## Cyyr1 (Cysteine and tyrosine-rich protein 1), Mus musculus [Q8VIH7]

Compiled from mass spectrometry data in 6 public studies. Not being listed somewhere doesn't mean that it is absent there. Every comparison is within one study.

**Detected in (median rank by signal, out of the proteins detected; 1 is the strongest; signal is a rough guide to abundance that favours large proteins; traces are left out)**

* kidney glomerulus [#4900 of 8800 (1 study)]
* lung [#5500 of 9100 (3 studies, 4100 to 6000)]
* glomeruli [#5900 of 9700 (1 study)]

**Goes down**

* Pkp2 conditional knockout vs control — right ventricle of mice — 1.7-fold (n=5)